# Eukaryotic translation initiation factor 4E-binding protein 2 (EIF4EBP2), Homo sapiens

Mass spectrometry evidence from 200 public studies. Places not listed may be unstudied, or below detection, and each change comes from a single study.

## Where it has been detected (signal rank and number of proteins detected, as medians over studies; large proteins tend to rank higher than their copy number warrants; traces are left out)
frontal lobe [no. 540 of 3000 (1 study)]
stem cell-derived islets [no. 760 of 4700 (1 study)]
kidney organoids [no. 1000 of 3500 (1 study)]
EBC-1 cells [no. 1600 of 7100 (1 study)]
iPSC-derived retinal pigment epithelium [no. 1700 of 7600 (1 study)]
jejunal enterocytes [no. 1700 of 6200 (1 study)]
colon organoids [no. 1800 of 6800 (1 study)]
hESC-derived organoids [no. 2000 of 7200 (1 study)]
SK-BR-3 cells [no. 1700 of 4500 (2 studies, 1400 to 1900)]
telencephalic organoids [no. 1900 of 5900 (1 study)]
jejunal mucosa [no. 2100 of 6400 (1 study)]
SK-N-BE(2) cells [no. 2100 of 6800 (2 studies, 710 to 3500)]
neutrophils [no. 1800 of 3800 (2 studies, 1100 to 2500)]
conventional CD4+ T cells [no. 1600 of 3000 (1 study)]
skin organoid epidermis [no. 2600 of 7100 (1 study)]
MD55A3 cells [no. 2700 of 7700 (1 study)]
pluripotent stem cell-derived neurons [no. 2000 of 4100 (1 study)]
double-positive cells [no. 2300 of 5800 (1 study)]
BeWo b30 cells [no. 2000 of 4000 (1 study)]
jejunal enteroids [no. 2600 of 6700 (1 study)]
iPSC-derived neurons [no. 2400 of 5600 (2 studies, 2000 to 2800)]
MV4-11 cells [no. 2500 of 5900 (2 studies, 2400 to 2600)]
naive pluripotent stem cells [no. 2100 of 4300 (1 study)]
neurons [no. 2500 of 5800 (1 study)]
regulatory T cells [no. 1900 of 3100 (1 study)]
AGS cells [no. 2400 of 5200 (2 studies, 2400 to 2500)]
embryonic stem cells [no. 3300 of 9000 (3 studies, 880 to 5800)]
high-grade glioma [no. 2300 of 4600 (1 study)]
memory T cells [no. 2600 of 5500 (1 study)]
neural progenitor cells [no. 3000 of 7300 (3 studies, 2000 to 4500)]
monocytes [no. 2300 of 3900 (1 study)]
CD34+ hematopoietic stem/progenitor cells [no. 3000 of 7000 (1 study)]
Merkel cell carcinoma xenograft tumor (Homo sapiens with Mus musculus) [no. 3800 of 11000 (1 study)]
CD3+ T cells [no. 2100 of 3100 (1 study)]
entorhinal cortex [no. 2600 of 4800 (1 study)]
MCF-7 cells [no. 2500 of 4600 (5 studies, 1100 to 4900)]
Jurkat cells [no. 3000 of 6500 (5 studies, 1300 to 3700)]
perirhinal cortex [no. 2600 of 4900 (1 study)]
lymphoma cell lines [no. 3600 of 9100 (1 study)]
A549-ACE2 cells (Homo sapiens with Severe acute respiratory syndrome coronavirus 2) [no. 2700 of 5200 (1 study)]
skin [no. 2100 of 3000 (1 study)]
NB4 cells [no. 3000 of 6000 (1 study)]
pancreatic cancer cell lines [no. 2300 of 3500 (1 study)]
pluripotent stem cells [no. 2900 of 5600 (1 study)]
KBM-7 cells [no. 3400 of 7500 (1 study)]
iPSC-derived midbrain progenitor cells [no. 3200 of 6700 (1 study)]
A549-ACE2 cells [no. 2900 of 5100 (1 study)]
NT2 cells [no. 3200 of 6100 (2 studies, 970 to 5300)]
VCaP cells [no. 3400 of 7100 (1 study)]
induced pluripotent stem cells [no. 3600 of 7900 (6 studies, 1600 to 5000)]
naive T cells [no. 3000 of 5400 (1 study)]
cerebral cortex [no. 3100 of 5600 (1 study)]
OCI-AML2 cells [no. 3200 of 6100 (1 study)]
LNCaP cells [no. 3900 of 8800 (1 study)]
THP-1 cells [no. 3100 of 5600 (2 studies, 2500 to 3800)]
MOLT-4 cells [no. 3100 of 5600 (2 studies, 2100 to 4100)]
Mono-Mac-6 cells [no. 3300 of 6000 (1 study)]
NT2-D1 cells [no. 3000 of 5000 (1 study)]
GSC456 glioblastoma stem cells [no. 3500 of 7000 (1 study)]
LM3 cells [no. 3100 of 5300 (1 study)]
iPSC-derived cardiomyocyte differentiation culture [no. 2800 of 4400 (1 study)]
colon [no. 3000 of 4800 (1 study)]
RS4;11 cells [no. 3300 of 5800 (1 study)]
MDA-MB-231 cells [no. 3800 of 7900 (4 studies, 3000 to 6000)]
iPSC-derived midbrain dopaminergic neurons [no. 3500 of 6800 (2 studies, 2700 to 4400)]
HEK293 cells [no. 3800 of 7700 (9 studies, middle half 3000 to 5400)]
H9 embryonic stem cells [no. 2900 of 4600 (1 study)]
HCT116 cells [no. 3500 of 6300 (7 studies, 2600 to 7400)]
SD-1 cells [no. 3300 of 5700 (1 study)]
T-ALL cells [no. 3800 of 7500 (1 study)]
right atrium [no. 3200 of 5300 (1 study)]
K562 cells [no. 3400 of 5800 (7 studies, 1600 to 4600)]
iPSC-derived myoblasts [no. 3400 of 5700 (1 study)]
Caco-2 cells (Homo sapiens with Severe acute respiratory syndrome coronavirus 2) [no. 3100 of 4900 (1 study)]
BT-549 cells [no. 3900 of 7500 (1 study)]
OCI-AML3 cells [no. 3500 of 6000 (1 study)]
cerebral organoids [no. 3800 of 7200 (2 studies, 2700 to 4900)]
leukemic stem/progenitor cells [no. 4000 of 7800 (1 study)]
Caco-2 cells [no. 3500 of 6000 (2 studies, 3000 to 4100)]
RPE-1 cells [no. 3100 of 4600 (1 study)]
Ramos cells [no. 3100 of 4500 (1 study)]
left atrium [no. 3400 of 5300 (1 study)]
mobilized peripheral blood CD34+ cells [no. 4200 of 8300 (1 study)]
HEK293T cells [no. 3500 of 5700 (9 studies, middle half 2100 to 3700)]
liver [no. 3200 of 4900 (3 studies, 3100 to 4000)]
MM1 cells [no. 3500 of 5600 (4 studies, 1900 to 4000)]
Kasumi-1 cells [no. 3600 of 5900 (1 study)]
cancer cell lines [no. 4000 of 7300 (1 study)]
HAP1 cells [no. 3700 of 6200 (2 studies, 2200 to 5300)]
mesenchymal stem cells [no. 4100 of 7500 (1 study)]
KG-1a cells [no. 3700 of 6000 (1 study)]
SH-SY5Y cells [no. 4100 of 7300 (8 studies, middle half 2400 to 4900)]
SET-2 cells [no. 3700 of 5900 (1 study)]
JeKo-1 cells [no. 3600 of 5500 (1 study)]
hippocampus [no. 3600 of 5300 (1 study)]
ovarian tumor [no. 4100 of 6800 (2 studies, 3900 to 4300)]
NCI-H660 cells [no. 4900 of 9500 (1 study)]
ML-2 cells [no. 3800 of 5800 (1 study)]
HaCaT cells (Homo sapiens with Human alphaherpesvirus 1) [no. 3800 of 5800 (1 study)]
synovial fibroblasts [no. 3900 of 6000 (1 study)]
colorectal cancer organoids [no. 4100 of 6400 (1 study)]
iPSC-derived cardiomyocytes [no. 4800 of 8800 (2 studies, 4100 to 5600)]
EOL-1 cells [no. 3900 of 5900 (1 study)]
organotypic epidermis [no. 4200 of 6700 (1 study)]
SKM-1 cells [no. 4000 of 6000 (1 study)]
PL-21 cells [no. 4000 of 5700 (1 study)]
HaCaT cells [no. 4500 of 7100 (2 studies, 3900 to 5000)]
left ventricle [no. 4200 of 6100 (2 studies, 3300 to 5000)]
LS180 cells [no. 5600 of 11000 (1 study)]
gastric cancer cell lines [no. 4600 of 7500 (1 study)]
cardiac endothelial cells [no. 5000 of 8400 (1 study)]
PC-3 cells [no. 4800 of 7600 (3 studies, 3100 to 5200)]
WM239A cells [no. 4700 of 7200 (1 study)]
MEL202 R625G-DEG cells [no. 5100 of 7900 (1 study)]
hTERT RPE-1 cells [no. 5100 of 7800 (2 studies, 4700 to 5500)]
cultured breast cell line [no. 4800 of 6900 (1 study)]
blood outgrowth endothelial cells [no. 5300 of 8300 (1 study)]
liver endothelial cells [no. 5400 of 8400 (1 study)]
embryoid bodies [no. 5500 of 9000 (1 study)]
aortic endothelial cells [no. 5500 of 8600 (1 study)]
iPSC-derived neuronal cells [no. 5200 of 7600 (1 study)]
OCI-Ly1 cells [no. 5300 of 7900 (1 study)]
RKO cells [no. 5200 of 7400 (1 study)]
PANC-1 cells [no. 5600 of 8600 (1 study)]
HUVEC [no. 5600 of 8500 (1 study)]
SNU-C5 cells (Homo sapiens with Escherichia coli) [no. 6000 of 9100 (1 study)]
brain endothelial cells [no. 5800 of 8500 (1 study)]
head and neck squamous cell carcinoma tumor [no. 6100 of 9200 (1 study)]
kidney endothelial cells [no. 5900 of 8500 (1 study)]
MDA-MB-468 cells [no. 7500 of 11000 (1 study)]

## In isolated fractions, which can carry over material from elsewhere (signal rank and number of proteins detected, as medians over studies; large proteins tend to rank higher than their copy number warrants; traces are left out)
iPSC-derived motor neurons, synaptosomes [no. 480 of 3300 (1 study)]
SW480 cells, culture medium [no. 1200 of 5100 (1 study)]
neuroblastoma xenograft, plasma membrane [no. 1300 of 4500 (1 study)]

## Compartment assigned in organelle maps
cytosol [U2OS cells, NCI-H2009 cells, HEK293 cells, SGBS adipocytes, SGBS preadipocytes, iNeurons]

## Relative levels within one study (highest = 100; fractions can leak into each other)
haematopoietic and lymphoid cancer cell lines 100, large intestine cancer cell lines 71, autonomic ganglia cancer cell lines 69, stomach cancer cell lines 62, down to esophagus cancer cell lines 17
SK-BR-3 cells 100, HCC1187 cells 92, LCC2 cells 82, HCC1569 cells 72, down to HCC1954 cells 52
SUM185PE cells 100, MDA-MB-453 cells 95, BT-549 cells 61, HCC2157 cells 58, down to MDA-MB-468 cells 43
NB4 cells 100, OCI-AML2 cells 86, Mono-Mac-6 cells 84, RS4;11 cells 80, down to HEL92.1.7 cells 14
HEK293T cells 100, Jurkat cells 78, CAL-33 cells 56, SK-N-AS cells 50
adipocytes 100, stromal vascular fraction 43

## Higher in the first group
human A375 melanoma cells; gemcitabine (20 nM, 24 h) vs untreated: 1.7-fold (n=3)
human A549 cells; influenza A virus infection (18 h) vs mock: 1.7-fold (n=3)
human A673 Ewing sarcoma cells; 3D culture vs 2D adherent culture, control shGFP cells: 1.5-fold (n=3)
human ASC/TERT1 adipose-derived mesenchymal stem cells carrying an empty vector; osteogenic induction for 14 days vs growth medium (day 0), mock control cells: 2.3-fold (n=3)
goblet cells of human colon organoids grown in vitro vs stem cells of human colon organoids grown in vitro; goblet cells vs stem cells: 1.7-fold (n=3)
human HCT116 colorectal cancer cells; CSC-enriched spheroids in serum-free 3D culture vs adherent parental cells in serum-containing medium: 5.4-fold (n=3)
human HEK293T cells; chronic heat stress 39 °C for 4 days vs 37 °C, wild type: 1.8-fold (n=3)
human HEK293T cells; chronic heat stress 39 °C for 4 days vs 37 °C, Hsp90α knockout: 1.7-fold (n=3)
human HEK293T cells; chronic heat stress 39 °C for 4 days vs 37 °C, Hsp90β knockout: 1.7-fold (n=3)
H9 human embryonic stem cells differentiating into induced neurons by NGN2 induction; day 2 vs day 0 of neuronal differentiation: 1.5-fold (n=2)
H9 human embryonic stem cells differentiating into induced neurons by NGN2 induction; day 4 vs day 0 of neuronal differentiation: 1.7-fold (n=2)
H9 human embryonic stem cells differentiating into induced neurons by NGN2 induction; day 6 vs day 0 of neuronal differentiation: 2.3-fold (n=2)
H9 human embryonic stem cells differentiating into induced neurons by NGN2 induction; day 8 vs day 0 of neuronal differentiation: 1.5-fold (n=2); this study has 2 more such comparisons
human iPSC-derived cells carrying doxycycline-inducible NGN2, cultured feeder-free; day 7 of neuronal induction vs undifferentiated iPSCs: 1.7-fold (n=3)
human iPSC-derived cells carrying doxycycline-inducible NGN2, cultured feeder-free; day 14 of neuronal induction vs undifferentiated iPSCs: 1.8-fold (n=3)
human induced pluripotent stem cells 201B7 vs human dermal fibroblasts HDF1388 in culture; iPSC 201B7 vs parental dermal fibroblasts: 3.8-fold (n=3)
human JeKo-1 mantle cell lymphoma cells with CRISPR activation; RNF19B activation vs non-targeting control, both after CTL019 CAR-T cells: 1.9-fold (n=3)
human KGN granulosa tumor cells; PUM2 siRNA vs non-targeting siRNA: 1.8-fold (n=3)
human MDA-MB-231 breast cancer cells; palbociclib (7 days) vs DMSO, in serum-containing medium: 1.5-fold (n=2)
human PANC-1 pancreatic cancer cells; RMC-7977 (168 h) vs DMSO: 1.8-fold (n=3)
human pluripotent stem cells differentiating into cerebral organoids; 8 days vs 0 min of differentiation: 1.3-fold (n=4)
human U251 glioblastoma cells; 10 µM L41 (72 h) vs untreated: 1.7-fold (n=3)

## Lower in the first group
human colon cancer epithelial cells in culture; PCM554 vs control: 1.7-fold (n=3)
colorectal cancer patient-derived organoid cells expanded in culture; interferon gamma (600 ng/ml, 48 h) vs DMSO vehicle control: 2.1-fold (n=3)
10-week cortical organoids differentiated from human induced pluripotent stem cells vs human induced pluripotent stem cells (UCLiOO017-A-1 line); cortical organoids (IDMA medium) vs undifferentiated iPSCs: quantified only in iPSC (n=3)
frontal cortex tissue homogenates from human donors; cerebral amyloid angiopathy vs non-demented controls (Braak 0-3): 1.6-fold (n=5)
human HEK293T cells; FOXRED1 knockout vs wild type: 2.5-fold (n=3)
human HEK293T cells; NDUFB3 knockout vs wild type: 1.6-fold (n=3)
human HEK293T cells; NDUFB10 knockout vs wild type: 1.8-fold (n=3)
human HEK293T cells; TIMMDC1 knockout vs wild type: 2-fold (n=3)
human HEK293T cells; MG132 vs DMSO in complete medium: 1.7-fold (n=4)
human HEK293T cells; MG132 vs DMSO in cysteine-free medium: 1.9-fold (n=4)
day-12 induced neurons derived from human H9 embryonic stem cells; FAM134A/B/C triple knockout vs wild type: 2.1-fold (n=3)
day-12 induced neurons derived from human H9 embryonic stem cells; FAM134A/B/C and TEX264 quadruple knockout vs wild type: 1.9-fold (n=3)
day-12 induced neurons derived from human H9 embryonic stem cells; FAM134A/B/C, TEX264 and CCPG1 quintuple knockout vs wild type: 2.5-fold (n=3)
human Ff-I01 iPSCs differentiated into hepatocyte-like cells in 2D culture; day 4 of differentiation vs day 0 iPSCs: 2-fold (n=2)
human Ff-I01 iPSCs differentiated into hepatocyte-like cells in 2D culture; day 7 of differentiation vs day 0 iPSCs: 3.5-fold (n=3)
human Ff-I01 iPSCs differentiated into hepatocyte-like cells in 2D culture; day 9 of differentiation vs day 0 iPSCs: 1.8-fold (n=3)
human Ff-I01 iPSCs differentiated into hepatocyte-like cells in 2D culture; day 11 of differentiation vs day 0 iPSCs: 1.8-fold (n=3); this study has 3 more such comparisons
human JeKo-1 mantle cell lymphoma cells with CRISPR activation; CTL019 CAR-T cells (3 days) vs no CAR-T cells, non-targeting control: 3-fold (n=3)
iPSC-derived kidney organoids at day 25 of differentiation; hypoxia (1% O2, 48 h) then 5-day normoxic recovery vs normoxia at day 25: 1.6-fold (n=4)
immortalized human KM155C25 skeletal muscle satellite cells; differentiation day 3 (72 h) vs proliferating myoblasts (day -1): 1.4-fold (n=3)
immortalized human KM155C25 skeletal muscle satellite cells; differentiation day 4 (96 h) vs proliferating myoblasts (day -1): 1.7-fold (n=3)
human LNCaP cells; compound T (48 h) vs DMSO: 3.9-fold (n=3)
human MIA PaCa-2 pancreatic cancer cells; JPH203 vs untreated: 1.7-fold (n=3)
human NCI-H660 cells; compound T (48 h) vs DMSO: 3-fold (n=3)
human OMM2.5 uveal melanoma cells expressing Cas9 with a doxycycline-inducible CDS2 sgRNA; doxycycline-induced CDS2 knockout vs DMSO vehicle: 1.6-fold (n=3)
human PANC-1 pancreatic cancer cells; PRLX-93936 (500 nM, 10 h) vs DMSO: 2.3-fold (n=3)
human PC3 cells; compound T (48 h) vs DMSO: 4.6-fold (n=3)
intact dorsal forebrain-enriched telencephalic organoids grown from human H9 embryonic stem cells; day 60 vs day 40: 1.3-fold (n=3)
human THP-1 cells; Semliki Forest virus infection vs mock: 2.9-fold (n=4)
PMA-differentiated human THP-1 macrophages; MVA infection (12 h) vs mock-infected (12 h): 1.9-fold (n=2)
PMA-differentiated human THP-1 macrophages; MVA infection with cytosine arabinoside (12 h) vs mock-infected (12 h): 2-fold (n=2)

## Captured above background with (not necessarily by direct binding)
nucleic acid affinity pull-downs from lysates of human THP-1 cells; 5' cap0 dsRNA vs 5' hydroxyl dsRNA: quantified only in dsRNA-CAP0 (n=4)

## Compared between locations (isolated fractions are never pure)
Homo sapiens; primary adipocytes vs stromal vascular fraction: 2.3-fold higher (n=7)
Homo sapiens CD4+ T cells; nucleus vs cytosol, resting cells: 3.2-fold lower (n=3)
Homo sapiens CD4+ T cells; membrane/organelle fraction vs cytosol, resting cells: 3.3-fold lower (n=3)
Homo sapiens; hiPS cells vs HEK293 cells, both carrying inducible KRAB-dCas9: 15-fold higher (n=3)
Homo sapiens; whole adipose tissue vs stromal vascular fraction: 3-fold higher (n=7)

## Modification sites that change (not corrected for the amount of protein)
S25 phosphorylation (Q13542): differentiated human SGBS adipocytes at day 12; 2 µM rosiglitazone vs solvent control: 3.4-fold higher (n=4)
S65 phosphorylation (Q13542): human BL-2 Burkitt lymphoma cells; rapamycin vs DMSO, both with anti-IgM: 1.9-fold lower (n=2)
S65 phosphorylation (Q13542): human DLD-1 cells; 10% serum (10 min) vs untreated: 1.8-fold higher (n=4)
S65 phosphorylation (Q13542): human HepG2 cells; 10% serum (10 min) vs untreated: 2.8-fold higher (n=4)
S65 phosphorylation (Q13542): human foreskin fibroblast HFF-1 cells; monkeypox virus infection (12 h) vs mock: 1.5-fold higher (n=5)
S65 phosphorylation (Q13542): human foreskin fibroblast HFF-1 cells; monkeypox virus infection (24 h) vs mock: 2.6-fold higher (n=5)
S65 phosphorylation (Q13542): human ML-1 cells; 10% serum (10 min) vs untreated: 1.7-fold higher (n=4)
S65 phosphorylation (Q13542): differentiated human SGBS adipocytes at day 12; 2 µM rosiglitazone vs solvent control: 10-fold higher (n=4)
S65 phosphorylation (Q13542): human skin-derived mast cells cultured from skin; SCF (8 min) vs untreated: quantified only in SCF 8 min (n=3)
S65 phosphorylation (Q13542): human skin-derived mast cells cultured from skin; SCF (30 min) vs untreated: quantified only in SCF 30 min (n=3)
S65 phosphorylation (Q13542): human skin-derived mast cells cultured from foreskin tissue; SCF (8 min) vs untreated: quantified only in SCF 8 min (n=3)
S65 phosphorylation (Q13542): human skin-derived mast cells cultured from foreskin tissue; SCF (30 min) vs untreated: quantified only in SCF 30 min (n=3)
S65 phosphorylation (Q13542): human SU-DHL-4 cells; additional 10% serum (10 min) vs untreated: 5-fold higher (n=4)
S65 and/or T70 phosphorylation (Q13542): human SH-SY5Y neuroblastoma cells, serum-starved for 4 h; insulin (10 nM, 15 min) vs unstimulated: 5.2-fold higher (n=5)
S65 and/or T70 phosphorylation (Q13542): human SH-SY5Y neuroblastoma cells, serum-starved for 4 h; IGF-1 (10 nM, 15 min) vs unstimulated: 5.6-fold higher (n=6)
S65 and/or T70 phosphorylation (Q13542): human SH-SY5Y neuroblastoma cells, serum-starved for 4 h; 1Ins analog (10 nM, 15 min) vs unstimulated: 6-fold higher (n=6)
T36 and/or T37 and/or T45 phosphorylation (Q13542): differentiated human SGBS adipocytes at day 12; 2 µM rosiglitazone vs solvent control: 3.5-fold higher (n=4)
T37 phosphorylation (Q13542): patient-derived glioblastoma stem-like cells grown in culture; Humanin (200 nM, 12 h) vs untreated: 1.7-fold higher (n=3)
T41 phosphorylation (Q13542): differentiated human SGBS adipocytes at day 12; 2 µM rosiglitazone vs solvent control: 3.5-fold higher (n=4)
T46 phosphorylation (Q13542): human cardiac myocytes (HCM) in culture; 10% serum (10 min) vs untreated: 4.2-fold lower (n=4)
T46 phosphorylation (Q13542): human H1944 lung adenocarcinoma cells grown after hormone deprivation; hydrocortisone (2.75 µM, 48 h) vs vehicle: 3.5-fold higher (n=3)
T46 phosphorylation (Q13542): human HaCaT cells; 10% serum (10 min) vs untreated: 58-fold higher (n=4)
T46 phosphorylation (Q13542): left ventricle myocardium of adult humans; advanced heart failure vs non-failing control: 2.1-fold lower (n=8)
T46 phosphorylation (Q13542): differentiated human SGBS adipocytes at day 12; 2 µM rosiglitazone vs solvent control: 13-fold higher (n=4)
T46 phosphorylation (Q13542): human SH-SY5Y neuroblastoma cells, serum-starved for 4 h; insulin (10 nM, 15 min) vs unstimulated: 1.5-fold higher (n=5)
T46 phosphorylation (Q13542): human SH-SY5Y neuroblastoma cells, serum-starved for 4 h; IGF-1 (10 nM, 15 min) vs unstimulated: 1.7-fold higher (n=6)
T46 phosphorylation (Q13542): human SH-SY5Y neuroblastoma cells, serum-starved for 4 h; 1Ins analog (10 nM, 15 min) vs unstimulated: 1.6-fold higher (n=6)
T46 phosphorylation (Q13542): human skin-derived mast cells cultured from skin; SCF (30 min) vs untreated: 5.1-fold higher (n=3)
T46 phosphorylation (Q13542): human skin-derived mast cells cultured from foreskin tissue; SCF (30 min) vs untreated: 5.1-fold higher (n=3)
T50 phosphorylation (Q13542): differentiated human SGBS adipocytes at day 12; 2 µM rosiglitazone vs solvent control: 3.7-fold higher (n=4)
T70 phosphorylation (Q13542): human 5637 bladder cancer cells; hypoxia and glucose deprivation vs normoxia and glucose-replete: 3.5-fold lower (n=3)
T70 phosphorylation (Q13542): human BL-2 Burkitt lymphoma cells; rapamycin vs DMSO, both with anti-IgM: 1.8-fold lower (n=2)
T70 phosphorylation (Q13542): human cardiac myocytes (HCM) in culture; 10% serum (10 min) vs untreated: 2-fold lower (n=4)
T70 phosphorylation (Q13542): human NCI-H358 lung cancer cells; MRTX1257 (24 h) vs DMSO: 1.3-fold lower (n=4)
T70 phosphorylation (Q13542): human HaCaT cells; 10% serum (10 min) vs untreated: 4.4-fold higher (n=4)
T70 phosphorylation (Q13542): human HepG2 cells; 10% serum (10 min) vs untreated: 1.8-fold higher (n=4)
T70 phosphorylation (Q13542): human foreskin fibroblast HFF-1 cells; monkeypox virus infection (24 h) vs mock: 2.1-fold higher (n=5)
T70 phosphorylation (Q13542): human MIA PaCa-2 cells; 10% serum (10 min) vs untreated: 1.9-fold higher (n=4)
T70 phosphorylation (Q13542): human RPE-1 retinal pigment epithelial cells; kinase-dead DYRK1A(K188R)-SFB vs wild-type DYRK1A-SFB overexpression: 1.6-fold higher (n=4)
T70 phosphorylation (Q13542): differentiated human SGBS adipocytes at day 12; 2 µM rosiglitazone vs solvent control: 3.3-fold higher (n=4)
T70 phosphorylation (Q13542): human skin-derived mast cells cultured from skin; SCF (8 min) vs untreated: quantified only in SCF 8 min (n=3)
T70 phosphorylation (Q13542): human skin-derived mast cells cultured from skin; SCF (30 min) vs untreated: quantified only in SCF 30 min (n=3)
T70 phosphorylation (Q13542): human skin-derived mast cells cultured from foreskin tissue; SCF (8 min) vs untreated: quantified only in SCF 8 min (n=3)
T70 phosphorylation (Q13542): human skin-derived mast cells cultured from foreskin tissue; SCF (30 min) vs untreated: quantified only in SCF 30 min (n=3)
T70 phosphorylation (Q13542): human SU-DHL-4 cells; additional 10% serum (10 min) vs untreated: 2.1-fold higher (n=4)
T82 phosphorylation (Q13542): human U251 glioblastoma cells; 10 µM ALGERNON (72 h) vs untreated: 3.8-fold higher (n=4)
Y34 phosphorylation (Q13542): human SH-SY5Y neuroblastoma cells, serum-starved for 4 h; insulin (10 nM, 15 min) vs unstimulated: 1.5-fold higher (n=5)
Y34 phosphorylation (Q13542): human SH-SY5Y neuroblastoma cells, serum-starved for 4 h; IGF-1 (10 nM, 15 min) vs unstimulated: 1.7-fold higher (n=6)
Y34 phosphorylation (Q13542): human SH-SY5Y neuroblastoma cells, serum-starved for 4 h; 1Ins analog (10 nM, 15 min) vs unstimulated: 1.6-fold higher (n=6)
Y34 phosphorylation (Q13542): human SU-DHL-4 cells; additional 10% serum (10 min) vs untreated: 2.1-fold higher (n=4)